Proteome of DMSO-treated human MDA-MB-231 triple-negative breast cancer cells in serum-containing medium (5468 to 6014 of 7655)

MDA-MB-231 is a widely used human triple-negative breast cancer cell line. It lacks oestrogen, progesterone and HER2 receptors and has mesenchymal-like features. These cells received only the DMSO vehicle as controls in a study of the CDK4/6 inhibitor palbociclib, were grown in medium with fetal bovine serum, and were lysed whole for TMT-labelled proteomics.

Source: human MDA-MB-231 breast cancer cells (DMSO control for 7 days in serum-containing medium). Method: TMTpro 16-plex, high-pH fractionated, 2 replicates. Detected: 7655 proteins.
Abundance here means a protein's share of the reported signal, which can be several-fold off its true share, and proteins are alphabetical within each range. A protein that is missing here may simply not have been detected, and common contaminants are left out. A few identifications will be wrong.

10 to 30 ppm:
Gene	Protein
ABI2	Abl interactor 2
ABLIM3	Actin-binding LIM protein 3
ACAD10	Acyl-CoA dehydrogenase family member 10
ACAD11	Acyl-CoA dehydrogenase family member 11
ACADS	Short-chain specific acyl-CoA dehydrogenase, mitochondrial
ACTR6	Actin-related protein 6
ADGRG6	Adhesion G-protein coupled receptor G6
ADIRF	Adipogenesis regulatory factor
ADNP2	Activity-dependent neuroprotector homeobox protein 2
ADRB2	Beta-2 adrenergic receptor
AEBP2	Zinc finger protein AEBP2
AFF1	AF4/FMR2 family member 1
AGAP3	Arf-GAP with GTPase, ANK repeat and PH domain-containing protein 3
AGTRAP	Type-1 angiotensin II receptor-associated protein
AHCYL2	Adenosylhomocysteinase 3
AKTIP	AKT-interacting protein
ALAS1	5-aminolevulinate synthase, non-specific, mitochondrial
ALDH3B1	Aldehyde dehydrogenase family 3 member B1
ALDH5A1	Succinate-semialdehyde dehydrogenase, mitochondrial
ALG8	Dolichyl pyrophosphate Glc1Man9GlcNAc2 alpha-1,3-glucosyltransferase
ALKBH1	Nucleic acid dioxygenase ALKBH1
ALPP	Alkaline phosphatase, placental type
AMFR	E3 ubiquitin-protein ligase AMFR
ANK3	Ankyrin-3
ANKIB1	Ankyrin repeat and IBR domain-containing protein 1
AP3M2	AP-3 complex subunit mu-2
AP4B1	AP-4 complex subunit beta-1
AP5M1	AP-5 complex subunit mu-1
AP5Z1	AP-5 complex subunit zeta-1
APBB1	Amyloid beta precursor protein binding family B member 1
APOBEC3B	DNA dC->dU-editing enzyme APOBEC-3B
APOO	MICOS complex subunit MIC26
ARHGAP23	Rho GTPase-activating protein 23
ARHGEF10	Rho guanine nucleotide exchange factor 10
ARHGEF40	Rho guanine nucleotide exchange factor 40
ASXL2	Putative Polycomb group protein ASXL2
ATG101	Autophagy-related protein 101
ATG4B	Cysteine protease ATG4B
ATN1	Atrophin-1
ATP13A3	Polyamine-transporting ATPase 13A3
ATXN7L3B	Ataxin-7-like protein 3B
B4GALT7	Beta-1,4-galactosyltransferase 7
BAP1	Ubiquitin carboxyl-terminal hydrolase BAP1
BBS2	BBSome complex member BBS2
BBS7	BBSome complex member BBS7
BET1L	BET1-like protein
BNIP2	BCL2/adenovirus E1B 19 kDa protein-interacting protein 2
BORCS7	BLOC-1-related complex subunit 7
BPHL	Serine hydrolase BPHL
BRI3BP	BRI3-binding protein
BRPF1	Peregrin
BTN2A1	Butyrophilin subfamily 2 member A1
C1orf50	Uncharacterized protein C1orf50
C6orf47	Uncharacterized protein C6orf47
CAMKK2	Calcium/calmodulin-dependent protein kinase kinase 2
CAPN5	Calpain-5
CARD19	Caspase recruitment domain-containing protein 19
CBLL1	E3 ubiquitin-protein ligase Hakai
CBR4	3-oxoacyl-[acyl-carrier-protein] reductase
CCDC102A	Coiled-coil domain-containing protein 102A
CCDC32	Coiled-coil domain-containing protein 32
CCDC59	Thyroid transcription factor 1-associated protein 26
CCDC82	Coiled-coil domain-containing protein 82
CCDC85B	Coiled-coil domain-containing protein 85B
CCDC88C	Protein Daple
CCNT2	Cyclin-T2
CD14	Monocyte differentiation antigen CD14
CD274	Programmed cell death 1 ligand 1
CD99L2	CD99 antigen-like protein 2
CDC42EP1	Cdc42 effector protein 1
CDKN1B	Cyclin-dependent kinase inhibitor 1B
CEPT1	Choline/ethanolaminephosphotransferase 1
CHAC2	Glutathione-specific gamma-glutamylcyclotransferase 2
CHCHD1	Small ribosomal subunit protein mS37
CHD6	Chromodomain-helicase-DNA-binding protein 6
CHFR	E3 ubiquitin-protein ligase CHFR
CHM	Rab proteins geranylgeranyltransferase component A 1
CHMP6	Charged multivesicular body protein 6
CHRAC1	Chromatin accessibility complex protein 1
CHST11	Carbohydrate sulfotransferase 11
CIAO2A	Cytosolic iron-sulfur assembly component 2A
CIB1	Calcium and integrin-binding protein 1
CINP	Cyclin-dependent kinase 2-interacting protein
CISD3	CDGSH iron-sulfur domain-containing protein 3, mitochondrial
CIZ1	Cip1-interacting zinc finger protein
CLK1	Dual specificity protein kinase CLK1
CMC2	COX assembly mitochondrial protein 2 homolog
CNNM3	Metal transporter CNNM3
CNPY4	Protein canopy homolog 4
CNTNAP1	Contactin-associated protein 1
COA1	Cytochrome c oxidase assembly factor 1 homolog
COL5A1	Collagen alpha-1(V) chain
COQ9	Ubiquinone biosynthesis protein COQ9, mitochondrial
COX15	Heme A synthase COX15
CSF1	Macrophage colony-stimulating factor 1
CSNK1D	Casein kinase I isoform delta
CSNK1E	Casein kinase I isoform epsilon
CTPS2	CTP synthase 2
CTSS	Cathepsin S
CTU1	Cytoplasmic tRNA 2-thiolation protein 1
CUEDC1	CUE domain-containing protein 1
CWC25	Pre-mRNA-splicing factor CWC25 homolog
CXADR	Coxsackievirus and adenovirus receptor
DAAM1	Disheveled-associated activator of morphogenesis 1
DCAF11	DDB1- and CUL4-associated factor 11
DCAF16	DDB1- and CUL4-associated factor 16
DCTN5	Dynactin subunit 5
DDA1	DET1- and DDB1-associated protein 1
DDB2	DNA damage-binding protein 2
DDX28	Probable ATP-dependent RNA helicase DDX28
DDX59	Probable ATP-dependent RNA helicase DDX59
DENND1A	DENN domain-containing protein 1A
DES	Desmin
DHX34	Probable ATP-dependent RNA helicase DHX34
DMAC2L	ATP synthase subunit s, mitochondrial
DMXL2	DmX-like protein 2
DNAH10	Dynein axonemal heavy chain 10
DNAJC16	DnaJ homolog subfamily C member 16
DNAJC6	Auxilin
DNM1	Dynamin-1
DPY19L4	Probable C-mannosyltransferase DPY19L4
DYNLT1	Dynein light chain Tctex-type 1
E2F4	Transcription factor E2F4
EIF1B	Eukaryotic translation initiation factor 1b
EIF4EBP2	Eukaryotic translation initiation factor 4E-binding protein 2
EIF5A2	Eukaryotic translation initiation factor 5A-2
ELL2	RNA polymerase II elongation factor ELL2
ENAM	Enamelin
ENC1	Ectoderm-neural cortex protein 1
EPC2	Enhancer of polycomb homolog 2
EPHX4	Epoxide hydrolase 4
EPN2	Epsin-2
ERG28	Ergosterol biosynthetic protein 28 homolog
ERGIC2	Endoplasmic reticulum-Golgi intermediate compartment protein 2
ETNK1	Ethanolamine kinase 1
EXD2	Exonuclease 3'-5' domain-containing protein 2
EXTL2	Exostosin-like 2
F2RL1	Proteinase-activated receptor 2
F8A1	40-kDa huntingtin-associated protein
FAM118B	Protein FAM118B
FAM120C	Constitutive coactivator of PPAR-gamma-like protein 2
FAM234A	Protein FAM234A
FANCG	Fanconi anemia group G protein
FBXL6	F-box/LRR-repeat protein 6
FBXO11	F-box only protein 11
FBXW8	F-box/WD repeat-containing protein 8
FEM1B	Protein fem-1 homolog B
FNTB	Protein farnesyltransferase subunit beta
FOSL2	Fos-related antigen 2
FOXP1	Forkhead box protein P1
FOXP4	Forkhead box protein P4
FRMD8	FERM domain-containing protein 8
FUCA1	Tissue alpha-L-fucosidase
FYN	Tyrosine-protein kinase Fyn
GALK2	N-acetylgalactosamine kinase
GALNT1	Polypeptide N-acetylgalactosaminyltransferase 1
GALNT4	Polypeptide N-acetylgalactosaminyltransferase 4
GALT	Galactose-1-phosphate uridylyltransferase
GAMT	Guanidinoacetate N-methyltransferase
GCA	Grancalcin
GDAP1	Ganglioside-induced differentiation-associated protein 1
GDAP2	Ganglioside-induced differentiation-associated protein 2
GEN1	Flap endonuclease GEN homolog 1
GLRX2	Glutaredoxin-2, mitochondrial
GM2A	Ganglioside GM2 activator
GMEB1	Glucocorticoid modulatory element-binding protein 1
GNAI1	Guanine nucleotide-binding protein G(i) subunit alpha-1
GOLT1B	Vesicle transport protein GOT1B
GPBP1	Vasculin
GPN3	GPN-loop GTPase 3
GPR39	G-protein coupled receptor 39
GRAMD2B	GRAM domain-containing protein 2B
GSKIP	GSK3B-interacting protein
GSPT2	Eukaryotic peptide chain release factor GTP-binding subunit ERF3B
GSTCD	Glutathione S-transferase C-terminal domain-containing protein
GSTT2B	Glutathione S-transferase theta-2B
GTF2H5	General transcription factor IIH subunit 5
GTF3A	Transcription factor IIIA
GTF3C6	General transcription factor 3C polypeptide 6
H2BC18	Histone H2B type 2-F
HAUS2	HAUS augmin-like complex subunit 2
HDAC3	Histone deacetylase 3
HDAC4	Histone deacetylase 4
HDDC3	Guanosine-3',5'-bis(diphosphate) 3'-pyrophosphohydrolase MESH1
HIF1AN	Hypoxia-inducible factor 1-alpha inhibitor
HIP1	Huntingtin-interacting protein 1
HLA-DRB1	HLA class II histocompatibility antigen, DRB1 beta chain
HOMER1	Homer protein homolog 1
HOOK2	Protein Hook homolog 2
HRAS	GTPase HRas
HSPA1L	Heat shock 70 kDa protein 1-like
HSPG2	Basement membrane-specific heparan sulfate proteoglycan core protein
IER3IP1	Immediate early response 3-interacting protein 1
IFI30	Gamma-interferon-inducible lysosomal thiol reductase
IFT172	Intraflagellar transport protein 172 homolog
IFT20	Intraflagellar transport protein 20 homolog
IFT52	Intraflagellar transport protein 52 homolog
IL13RA1	Interleukin-13 receptor subunit alpha-1
INO80	Chromatin-remodeling ATPase INO80
INPP5K	Inositol polyphosphate 5-phosphatase K
INTS10	Integrator complex subunit 10
IPO13	Importin-13
IQSEC1	IQ motif and SEC7 domain-containing protein 1
IRAK1	Interleukin-1 receptor-associated kinase 1
IRF3	Interferon regulatory factor 3
ISCA1	Iron-sulfur cluster assembly 1 homolog, mitochondrial
ISOC2	Isochorismatase domain-containing protein 2
ISYNA1	Inositol-3-phosphate synthase 1
ITGA1	Integrin alpha-1
ITPRIP	Inositol 1,4,5-trisphosphate receptor-interacting protein
JUN	Transcription factor Jun
KAT2A	Histone acetyltransferase KAT2A
KAT6A	Histone acetyltransferase KAT6A
KAT8	Histone acetyltransferase KAT8
KBTBD4	Kelch repeat and BTB domain-containing protein 4
KCNN4	Intermediate conductance calcium-activated potassium channel protein 4
KCT2	Keratinocyte-associated transmembrane protein 2
KCTD5	BTB/POZ domain-containing protein KCTD5
KDM2B	Lysine-specific demethylase 2B
KIF18A	Kinesin-like protein KIF18A
KIFC3	Kinesin-like protein KIFC3
KIRREL1	Kin of IRRE-like protein 1
KLF16	Krueppel-like factor 16
KLHDC3	Kelch domain-containing protein 3
KLHL5	Kelch-like protein 5
KRAS	GTPase KRas
KXD1	KxDL motif-containing protein 1
LAMTOR5	Ragulator complex protein LAMTOR5
LARP6	La-related protein 6
LENG1	Leukocyte receptor cluster member 1
LIX1L	LIX1-like protein
LONP2	Lon protease homolog 2, peroxisomal
LPGAT1	Acyl-CoA:lysophosphatidylglycerol acyltransferase 1
LPIN1	Phosphatidate phosphatase LPIN1
LRP8	Low-density lipoprotein receptor-related protein 8
LSM5	U6 snRNA-associated Sm-like protein LSm5
LTBR	Tumor necrosis factor receptor superfamily member 3
LYRM2	LYR motif-containing protein 2
LYRM7	Complex III assembly factor LYRM7
MAGI3	Membrane-associated guanylate kinase, WW and PDZ domain-containing protein 3
MAN1A1	Mannosyl-oligosaccharide 1,2-alpha-mannosidase IA
MAN2B2	Epididymis-specific alpha-mannosidase
MAP2	Microtubule-associated protein 2
MAPK7	Mitogen-activated protein kinase 7
MAPKAPK5	MAP kinase-activated protein kinase 5
MAPRE3	Microtubule-associated protein RP/EB family member 3
MARCHF5	E3 ubiquitin-protein ligase MARCHF5
MARF1	Meiosis regulator and mRNA stability factor 1
MBNL2	Muscleblind-like protein 2
MCUB	Calcium uniporter regulatory subunit MCUb, mitochondrial
MEA1	Male-enhanced antigen 1
MEAF6	Chromatin modification-related protein MEAF6
MED13	Mediator of RNA polymerase II transcription subunit 13
MED25	Mediator of RNA polymerase II transcription subunit 25
MED27	Mediator of RNA polymerase II transcription subunit 27
MED9	Mediator of RNA polymerase II transcription subunit 9
MFF	Mitochondrial fission factor
MFSD1	Lysosomal dipeptide transporter MFSD1
MGLL	Monoglyceride lipase
MIB2	E3 ubiquitin-protein ligase MIB2
MKNK1	MAP kinase-interacting serine/threonine-protein kinase 1
MLLT1	Protein ENL
MLLT3	Protein AF-9
MLST8	Target of rapamycin complex subunit LST8
MLX	Max-like protein X
MLXIP	MLX-interacting protein
MMADHC	Cobalamin trafficking protein CblD
MMP24OS	Protein MMP24OS
MOSPD2	Motile sperm domain-containing protein 2
MPDU1	Mannose-P-dolichol utilization defect 1 protein
MPHOSPH9	M-phase phosphoprotein 9
MRFAP1	MORF4 family-associated protein 1
MRPL18	Large ribosomal subunit protein uL18m
MRPL20	Large ribosomal subunit protein bL20m
MRPL32	Large ribosomal subunit protein bL32m
MRPS14	Small ribosomal subunit protein uS14m
MRS2	Magnesium transporter MRS2 homolog, mitochondrial
MSANTD2	Myb/SANT-like DNA-binding domain-containing protein 2
MSL3	MSL complex subunit 3
MT-ND1	NADH-ubiquinone oxidoreductase chain 1
MT1F	Metallothionein-1F
MTFR1L	Mitochondrial fission regulator 1-like
MTHFS	5-formyltetrahydrofolate cyclo-ligase
MTHFSD	Methenyltetrahydrofolate synthase domain-containing protein
MTIF3	Translation initiation factor IF-3, mitochondrial
MTMR2	Phosphatidylinositol-3,5-bisphosphate 3-phosphatase MTMR2
MTMR3	Phosphatidylinositol-3,5-bisphosphate 3-phosphatase MTMR3
MTRES1	Mitochondrial transcription rescue factor 1
MUL1	Mitochondrial ubiquitin ligase activator of NFKB 1
MYL9	Myosin regulatory light polypeptide 9
MZT1	Mitotic-spindle organizing protein 1
NAA38	N-alpha-acetyltransferase 38, NatC auxiliary subunit
NABP1	SOSS complex subunit B2
NAGA	Alpha-N-acetylgalactosaminidase
NAXD	ATP-dependent (S)-NAD(P)H-hydrate dehydratase
NBDY	Negative regulator of P-body association
NBEAL2	Neurobeachin-like protein 2
NCAPH2	Condensin-2 complex subunit H2
NCOA2	Nuclear receptor coactivator 2
NDEL1	Nuclear distribution protein nudE-like 1
NDFIP1	NEDD4 family-interacting protein 1
NDUFB8	NADH dehydrogenase [ubiquinone] 1 beta subcomplex subunit 8, mitochondrial
NEMP1	Nuclear envelope integral membrane protein 1
NFAT5	Nuclear factor of activated T-cells 5
NFATC2IP	NFATC2-interacting protein
NGRN	Neugrin
NOP10	H/ACA ribonucleoprotein complex subunit 3
NR2C1	Nuclear receptor subfamily 2 group C member 1
NR2C2	Nuclear receptor subfamily 2 group C member 2
NRDE2	Nuclear exosome regulator NRDE2
NUBPL	Iron-sulfur cluster transfer protein NUBPL
NUDT12	NAD-capped RNA hydrolase NUDT12
NUMBL	Numb-like protein
NUS1	Dehydrodolichyl diphosphate synthase complex subunit NUS1
OASL	2'-5'-oligoadenylate synthase-like protein
OCC1	Overexpressed in colon carcinoma 1 protein
OPHN1	Oligophrenin-1
OSMR	Oncostatin-M-specific receptor subunit beta
OVCA2	Esterase OVCA2
PABIR2	PABIR family member 2
PAG1	Phosphoprotein associated with glycosphingolipid-enriched microdomains 1
PANX1	Pannexin-1
PARP10	Protein mono-ADP-ribosyltransferase PARP10
PCBP3	Poly(rC)-binding protein 3
PCTP	Phosphatidylcholine transfer protein
PET100	Protein PET100 homolog, mitochondrial
PFKFB3	6-phosphofructo-2-kinase/fructose-2,6-bisphosphatase 3
PHF1	PHD finger protein 1
PHF2	Lysine-specific demethylase PHF2
PHF20L1	PHD finger protein 20-like protein 1
PHLPP1	PH domain leucine-rich repeat-containing protein phosphatase 1
PIGU	GPI-anchor transamidase component PIGU
PINX1	PIN2/TERF1-interacting telomerase inhibitor 1
PITPNM1	Membrane-associated phosphatidylinositol transfer protein 1
PKP4	Plakophilin-4
PLA2G4A	Cytosolic phospholipase A2
PLCG2	1-phosphatidylinositol 4,5-bisphosphate phosphodiesterase gamma-2
PLD1	Phospholipase D1
PLEKHA7	Pleckstrin homology domain-containing family A member 7
PLEKHB2	Pleckstrin homology domain-containing family B member 2
PLEKHG4	Puratrophin-1
PLSCR1	Phospholipid scramblase 1
PLSCR3	Phospholipid scramblase 3
PNKD	Probable thioesterase PNKD
POC5	Centrosomal protein POC5
POLE2	DNA polymerase epsilon subunit 2
POLG2	DNA polymerase subunit gamma-2
POLR2K	DNA-directed RNA polymerases I, II, and III subunit RPABC4
POLR2M	DNA-directed RNA polymerase II subunit GRINL1A
PPIC	Peptidyl-prolyl cis-trans isomerase C
PPP1CA	Serine/threonine-protein phosphatase PP1-alpha catalytic subunit
PPP1R37	Protein phosphatase 1 regulatory subunit 37
PPP3CB	Serine/threonine-protein phosphatase 2B catalytic subunit beta isoform
PRDM2	PR domain zinc finger protein 2
PRMT6	Protein arginine N-methyltransferase 6
PROS1	Vitamin K-dependent protein S
PRSS23	Serine protease 23
PSEN1	Presenilin-1
PTCD2	Pentatricopeptide repeat-containing protein 2, mitochondrial
PTGES	Prostaglandin E synthase
PTOV1	Prostate tumor-overexpressed gene 1 protein
PTPRA	Receptor-type tyrosine-protein phosphatase alpha
PTPRE	Receptor-type tyrosine-protein phosphatase epsilon
PTPRG	Receptor-type tyrosine-protein phosphatase gamma
PTX3	Pentraxin-related protein PTX3
PYGO2	Pygopus homolog 2
RAB11A	Ras-related protein Rab-11A
RAB3IP	Rab-3A-interacting protein
RABAC1	Prenylated Rab acceptor protein 1
RABEPK	Rab9 effector protein with kelch motifs
RAD51	DNA repair protein RAD51 homolog 1
RAD51C	DNA repair protein RAD51 homolog 3
RALGPS2	Ras-specific guanine nucleotide-releasing factor RalGPS2
RANBP10	Ran-binding protein 10
RAP2C	Ras-related protein Rap-2c
RBKS	Ribokinase
RC3H2	Roquin-2
REEP3	Receptor expression-enhancing protein 3
REEP6	Receptor expression-enhancing protein 6
RELL1	RELT-like protein 1
RGL2	Ral guanine nucleotide dissociation stimulator-like 2
RILPL2	RILP-like protein 2
RIPK2	Receptor-interacting serine/threonine-protein kinase 2
RMI1	RecQ-mediated genome instability protein 1
RNASET2	Ribonuclease T2
RNF126	E3 ubiquitin-protein ligase RNF126
RP9	Retinitis pigmentosa 9 protein
RTN2	Reticulon-2
RYBP	RING1 and YY1-binding protein
SAPCD2	Suppressor APC domain-containing protein 2
SAV1	Protein salvador homolog 1
SCO1	Protein SCO1 homolog, mitochondrial
SCRN3	Secernin-3
SCYL3	Protein-associating with the carboxyl-terminal domain of ezrin
SDF2L1	Stromal cell-derived factor 2-like protein 1
SDR39U1	Epimerase family protein SDR39U1
SECISBP2L	Selenocysteine insertion sequence-binding protein 2-like
SELENBP1	Methanethiol oxidase
SEMA4C	Semaphorin-4C
SENP1	Sentrin-specific protease 1
SENP6	Sentrin-specific protease 6
SENP7	Sentrin-specific protease 7
SERPINE2	Glia-derived nexin
SFXN2	Sideroflexin-2
SGF29	SAGA-associated factor 29
SGTB	Small glutamine-rich tetratricopeptide repeat-containing protein beta
SH2B3	SH2B adapter protein 3
SHPK	Sedoheptulokinase
SIK2	Serine/threonine-protein kinase SIK2
SIK3	Serine/threonine-protein kinase SIK3
SKA1	SKA complex subunit 1
SLAMF7	SLAM family member 7
SLC12A9	Solute carrier family 12 member 9
SLC15A4	Solute carrier family 15 member 4
SLC1A4	Neutral amino acid transporter A
SLC25A32	Solute carrier family 25 member 32
SLC26A2	Sulfate transporter
SLC30A7	Zinc transporter 7
SLC35F2	Solute carrier family 35 member F2
SLC37A2	Glucose-6-phosphate exchanger SLC37A2
SLC37A4	Glucose-6-phosphate exchanger SLC37A4
SLC44A1	Choline transporter-like protein 1
SNAP47	Synaptosomal-associated protein 47
SNAPIN	SNARE-associated protein Snapin
SNX14	Sorting nexin-14
SNX16	Sorting nexin-16
SNX18	Sorting nexin-18
SNX30	Sorting nexin-30
SORBS1	Sorbin and SH3 domain-containing protein 1
SORBS2	Sorbin and SH3 domain-containing protein 2
SOWAHC	Ankyrin repeat domain-containing protein SOWAHC
SRC	Proto-oncogene tyrosine-protein kinase Src
SREBF1	Sterol regulatory element-binding protein 1
SREBF2	Sterol regulatory element-binding protein 2
SREK1IP1	Protein SREK1IP1
SRGN	Serglycin
SRPK2	SRSF protein kinase 2
SSH1	Protein phosphatase Slingshot homolog 1
STARD7	StAR-related lipid transfer protein 7, mitochondrial
STBD1	Starch-binding domain-containing protein 1
STK11	Serine/threonine-protein kinase STK11
STK11IP	Serine/threonine-protein kinase 11-interacting protein
STN1	CST complex subunit STN1
STS	Steryl-sulfatase
STX16	Syntaxin-16
STX17	Syntaxin-17
STXBP5	Syntaxin-binding protein 5
STXBP6	Syntaxin-binding protein 6
SUMF1	Formylglycine-generating enzyme
SUMO2	Small ubiquitin-related modifier 2
SUMO3	Small ubiquitin-related modifier 3
SUV39H2	Histone-lysine N-methyltransferase SUV39H2
SYNPO	Synaptopodin
TAF1	Transcription initiation factor TFIID subunit 1
TAF3	Transcription initiation factor TFIID subunit 3
TAF6L	TAF6-like RNA polymerase II p300/CBP-associated factor-associated factor 65 kDa subunit 6L
TAOK2	Serine/threonine-protein kinase TAO2
TBC1D10A	TBC1 domain family member 10A
TBC1D17	TBC1 domain family member 17
TBCK	TBC domain-containing protein kinase-like protein
TCEA2	Transcription elongation factor A protein 2
TCEAL1	Transcription elongation factor A protein-like 1
TCIRG1	V-type proton ATPase 116 kDa subunit a 3
TDP1	Tyrosyl-DNA phosphodiesterase 1
TEAD1	Transcriptional enhancer factor TEF-1
TEFM	Transcription elongation factor, mitochondrial
TENM3	Teneurin-3
TFCP2	Alpha-globin transcription factor CP2
TFDP1	Transcription factor Dp-1
TFE3	Transcription factor E3
TGFBR1	TGF-beta receptor type-1
TIMELESS	Protein timeless homolog
TIMM17B	Mitochondrial import inner membrane translocase subunit Tim17-B
TIMP1	Metalloproteinase inhibitor 1
TMCC3	Transmembrane and coiled-coil domain protein 3
TMEM106B	Transmembrane protein 106B
TMEM11	Transmembrane protein 11, mitochondrial
TMEM120A	Transmembrane protein 120A
TMEM147	BOS complex subunit TMEM147
TMEM14C	Transmembrane protein 14C
TMEM160	Transmembrane protein 160
TMEM181	Transmembrane protein 181
TMEM63A	Mechanosensitive cation channel TMEM63A
TMEM70	Transmembrane protein 70, mitochondrial
TMEM87B	Transmembrane protein 87B
TMUB2	Transmembrane and ubiquitin-like domain-containing protein 2
TMX4	Thioredoxin-related transmembrane protein 4
TNC	Tenascin
TNFRSF10D	Tumor necrosis factor receptor superfamily member 10D
TNFRSF12A	Tumor necrosis factor receptor superfamily member 12A
TOM1L1	TOM1-like protein 1
TOPORS	E3 ubiquitin-protein ligase Topors
TPRG1L	Tumor protein p63-regulated gene 1-like protein
TPRKB	EKC/KEOPS complex subunit TPRKB
TPRN	Taperin
TRAPPC1	Trafficking protein particle complex subunit 1
TRAPPC10	Trafficking protein particle complex subunit 10
TRAPPC2L	Trafficking protein particle complex subunit 2-like protein
TRIT1	tRNA dimethylallyltransferase
TRMT61A	tRNA (adenine(58)-N(1))-methyltransferase catalytic subunit TRMT61A
TRPT1	tRNA 2'-phosphotransferase 1
TSC22D4	TSC22 domain family protein 4
TSEN54	tRNA-splicing endonuclease subunit Sen54
TSPAN4	Tetraspanin-4
TSPAN8	Tetraspanin-8
TTC39C	Tetratricopeptide repeat protein 39C
TTYH3	Protein tweety homolog 3
TUBE1	Tubulin epsilon chain
TUBGCP6	Gamma-tubulin complex component 6
TUSC3	Dolichyl-diphosphooligosaccharide--protein glycosyltransferase subunit TUSC3
TWNK	Twinkle mtDNA helicase
TXN2	Thioredoxin, mitochondrial
TXNRD2	Thioredoxin reductase 2, mitochondrial
UBE2D2	Ubiquitin-conjugating enzyme E2 D2
UBE2D3	Ubiquitin-conjugating enzyme E2 D3
UBL7	Ubiquitin-like protein 7
UBN1	Ubinuclein-1
UGT8	2-hydroxyacylsphingosine 1-beta-galactosyltransferase
UNK	RING finger protein unkempt homolog
UQCC1	Ubiquinol-cytochrome c reductase complex assembly factor 1
USP42	Ubiquitin carboxyl-terminal hydrolase 42
VIPR1	Vasoactive intestinal polypeptide receptor 1
VLDLR	Very low-density lipoprotein receptor
VPS26B	Vacuolar protein sorting-associated protein 26B
WASF1	Actin-binding protein WASF1
WDR13	WD repeat-containing protein 13
WDR25	WD repeat-containing protein 25
WIPI1	WD repeat domain phosphoinositide-interacting protein 1
WWC1	Protein KIBRA
XIAP	E3 ubiquitin-protein ligase XIAP
YAE1	Protein YAE1 homolog
YEATS2	YEATS domain-containing protein 2
YIF1B	Protein YIF1B
YIPF5	Protein YIPF5
ZBTB2	Zinc finger and BTB domain-containing protein 2
ZBTB21	Zinc finger and BTB domain-containing protein 21
ZFAND2B	AN1-type zinc finger protein 2B
ZFP36L2	mRNA decay activator protein ZFP36L2
ZFX	Zinc finger X-chromosomal protein
ZNF106	Zinc finger protein 106
ZNF143	Zinc finger protein 143
ZNF33B	Zinc finger protein 33B
ZNF507	Zinc finger protein 507
ZNF511	Zinc finger protein 511
ZNF512B	Zinc finger protein 512B
ZNF581	Zinc finger protein 581
ZNG1B	Zinc-regulated GTPase metalloprotein activator 1B